**Homo sapiens RNA-binding protein 41 (RBM41) [Q96IZ5]**

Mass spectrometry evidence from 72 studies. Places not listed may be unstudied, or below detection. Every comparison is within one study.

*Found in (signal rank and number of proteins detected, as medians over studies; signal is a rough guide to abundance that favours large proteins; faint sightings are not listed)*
• EGI-1 cells — no. 810 of 5800 (1 study)
• KM12C cells — no. 1600 of 6800 (1 study)
• KM12SM cells — no. 2300 of 6700 (1 study)
• A431 cells — no. 2500 of 7900 (1 study)
• SEM cells — no. 2600 of 8100 (1 study)
• Ramos cells — no. 2600 of 6800 (1 study)
• T-REx-293 cells — no. 3000 of 8900 (1 study)
• SW620 cells — no. 2800 of 6700 (2 studies, 1600 to 3900)
• NCI-H2030 cells — no. 3200 of 7900 (1 study)
• NCI-H1975 cells — no. 3200 of 7900 (1 study)
• SK-MEL-147 cells — no. 3200 of 8000 (1 study)
• CD8+ CAR-T cells — no. 2900 of 6400 (1 study)
• SK-MEL-2 cells — no. 3400 of 8000 (1 study)
• RC-K8 cells — no. 3500 of 7800 (1 study)
• HAP1 cells — no. 3600 of 7700 (4 studies, 2800 to 5800)
• melanoma cells — no. 3600 of 7400 (1 study)
• K562 cells — no. 3700 of 7700 (3 studies, 2800 to 5300)
• HEK293 Flp-In cells — no. 4000 of 8400 (1 study)
• SH-SY5Y cells — no. 4000 of 8600 (2 studies, 2900 to 5100)
• HEK293 cells — no. 3800 of 7400 (8 studies, middle half 3100 to 4700)
• HMy2.C1R cells — no. 4000 of 7700 (1 study)
• Jurkat cells — no. 4000 of 7600 (4 studies, 2000 to 5200)
• DAOY cells — no. 4000 of 7000 (1 study)
• IMR-90 cells — no. 4400 of 8500 (1 study)
• blastocyst — no. 3700 of 5800 (1 study)
• Flp-In T-REx 293 cells — no. 4600 of 8300 (1 study)
• HEK293T cells — no. 4500 of 7600 (5 studies, 2000 to 5300)
• LM2 cells — no. 4400 of 7100 (1 study)
• embryonic stem cells — no. 4900 of 9000 (1 study)
• HepG2 cells — no. 4800 of 8400 (2 studies, 4700 to 4900)
• KCNR cells — no. 4900 of 8700 (1 study)
• Mast97 cells — no. 4900 of 8700 (1 study)
• MAST109 cells — no. 5100 of 8700 (1 study)
• embryoid bodies — no. 5300 of 9500 (1 study)
• T-ALL cells — no. 4700 of 7500 (1 study)
• cancer cell lines — no. 4700 of 7300 (1 study)
• Huh7 cells — no. 5900 of 11000 (1 study)
• MDA-MB-468 cells — no. 6000 of 11000 (1 study)
• mobilized peripheral blood CD34+ cells — no. 5400 of 8300 (1 study)
• aortic endothelial cells — no. 5500 of 8600 (1 study)
• brain endothelial cells — no. 5500 of 8500 (1 study)
• Flp-In 293 cells — no. 5200 of 7700 (1 study)
• induced pluripotent stem cells — no. 5300 of 7700 (4 studies, 4600 to 6700)
• MEL202 R625G-DEG cells — no. 5400 of 7900 (1 study)
• lung endothelial cells — no. 5700 of 8500 (1 study)
• A549 cells — no. 5600 of 8000 (3 studies, 3100 to 6400)
• kidney endothelial cells — no. 5800 of 8500 (1 study)
• LS180 cells — no. 6800 of 11000 (1 study)
• 1321N1 cells — no. 7000 of 11000 (1 study)
• HCT116 cells — no. 7100 of 11000 (1 study)
• iPSC-derived cardiomyocytes — no. 7700 of 11000 (1 study)

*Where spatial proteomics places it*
• nucleus — NCI-H1568 cells, NCI-H1975 cells, NCI-H2009 cells

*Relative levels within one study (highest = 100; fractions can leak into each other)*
• HCC1599 cells 100, MDA-MB-468 cells 95, HCC2157 cells 82, BT-549 cells 69, down to HCC1937 cells 56
• HEK293T cells 100, SK-N-AS cells 56, CAL-33 cells 53, Jurkat cells 45
• A431 cells 100, Jurkat cells 88, K562 cells 81, SK-MEL-2 cells 65, down to SK-MEL-147 cells 58

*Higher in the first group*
• heat shock vs control — crude chromatin fraction of human HEK293 cells — 3.4× (n=3)
• heat shock followed by recovery vs control — crude chromatin fraction of human HEK293 cells — 2.8× (n=3)
• tamoxifen-resistant (TAMR) cells with 4-hydroxytamoxifen vs parental cells in normal medium — human MCF7 breast cancer cells — 2.1× (n=3)

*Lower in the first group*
• covalent PIN1 inhibitor CL41 vs DMSO — cultured human cells — 1.6× (n=2)
• covalent PIN1 inhibitor CL71 vs DMSO — cultured human cells — 1.5× (n=2)
• embryoid bodies vs iPSCs — embryoid bodies differentiated from human hi12 iPSCs vs human hi12 induced pluripotent stem cells — 1.5× (n=3)
• CB039 (24 h) vs DMSO — human HCT-116 colon cancer cells — 1.8× (n=4)
• BI03058451 (1 µM, 24 h) vs DMSO — human HEK293 cells — 1.5× (n=3)
• cycloheximide (100 µg/ml, 24 h) vs DMSO — human HEK293 cells — 1.4× (n=3)
• doxycycline-induced SPG7 E409Q vs uninduced (DMSO) — human HEK cells with inducible His-tagged SPG7 — 1.5× (n=5)
• acetaminophen vs DMSO vehicle — human HepG2 hepatoma cells — 1.8× (n=3)
• venetoclax-azacitidine resistant subline vs parental — human HL-60 acute myeloid leukemia cells — 1.6× (n=4)
• induced hepatocytes vs iPSCs, both control — induced hepatocytes differentiated from human iPSCs in culture vs human induced pluripotent stem cells — quantified only in iPSC control (n=5)
• day 2 vs day 0 of neuronal differentiation — H9 human embryonic stem cells differentiating into induced neurons by NGN2 induction — 1.9× (n=2)
• day 4 vs day 0 of neuronal differentiation — H9 human embryonic stem cells differentiating into induced neurons by NGN2 induction — 2.1× (n=2)
• day 6 vs day 0 of neuronal differentiation — H9 human embryonic stem cells differentiating into induced neurons by NGN2 induction — 2.5× (n=2)
• day 8 vs day 0 of neuronal differentiation — H9 human embryonic stem cells differentiating into induced neurons by NGN2 induction — 3.3× (n=2); this study has 2 more such comparisons
• day 7 of neuronal induction vs undifferentiated iPSCs — human iPSC-derived cells carrying doxycycline-inducible NGN2, cultured feeder-free — 5.6× (n=3)
• day 3 of neuronal differentiation vs undifferentiated iPSCs — human KOLF2.1J iPSCs differentiated into neurons in culture — 1.7× (n=5)
• day 7 of neuronal differentiation vs undifferentiated iPSCs — human KOLF2.1J iPSCs differentiated into neurons in culture — 2.6× (n=5)
• activation for 6 h vs unstimulated — human Jurkat T cells — 1.6× (n=3)
• compound T (48 h) vs DMSO — human NCI-H660 cells — quantified only in H660 DMSO (n=3)
• doxycycline-induced CDS2 knockout vs DMSO vehicle — human OMM2.5 uveal melanoma cells expressing Cas9 with a doxycycline-inducible CDS2 sgRNA — 1.4× (n=3)
• wheldone (1 µM, 24 h) vs DMSO — human OV231 ovarian cancer cells — 1.5× (n=3)
• 5 uM brequinar (24 h) vs DMSO — human PaTu-8988T pancreatic cancer cells — 1.5× (n=3)
• ZNF217 knockout vs wild type — human RC-K8 lymphoma cell clones — 1.4× (n=4)
• differentiation for 10 days vs undifferentiated, wild type — human SH-SY5Y neuroblastoma cells — 1.6× (n=3)
• Pladienolide B (1.5 nM, 48 h) vs untreated — human SW620 colorectal adenocarcinoma cells — 1.4× (n=3)

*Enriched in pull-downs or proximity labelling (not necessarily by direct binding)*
• GFP-NRBP1 pull-down vs wild-type cells (no GFP), both treated with 0.5 M sorbitol for 30 min — anti-GFP pull-downs from human HEK293 cells — 2.1× (n=5, technical repeats)
• ZNF746 miniTurbo pull-down (DMSO) vs NLS-miniTurbo control — streptavidin pull-downs of biotinylated proteins from human HEK293T cells expressing miniTurbo fusions — quantified only in ZNF746 DMSO (n=3)